== Keratin, type II cytoskeletal 74 (KRT74) in Homo sapiens [Q7RTS7] ==

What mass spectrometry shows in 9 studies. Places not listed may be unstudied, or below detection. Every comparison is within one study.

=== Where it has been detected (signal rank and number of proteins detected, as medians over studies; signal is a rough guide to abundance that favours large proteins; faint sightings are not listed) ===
* SiHa cells [no. 540 of 1400 (1 study)]
* epidermis [no. 760 of 2600 (1 study)]
* oral squamous cell carcinoma [no. 1100 of 4600 (1 study)]
* dental plaque (microbial community with Homo sapiens) [no. 810 of 2500 (1 study)]
* SCC-25 cells [no. 1500 of 3300 (1 study)]
* keratinocytes [no. 2100 of 4300 (1 study)]
* melanoma [no. 4600 of 7300 (1 study)]
* head and neck squamous cell carcinoma tumor [no. 6300 of 9200 (1 study)]

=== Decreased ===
* esophageal biopsies from humans; Barrett's esophagus vs normal esophagus: 2.9× (n=5)

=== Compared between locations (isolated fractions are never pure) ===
* Homo sapiens; SCC-25 cells vs HSC-6 cells: 2.7× higher (n=3)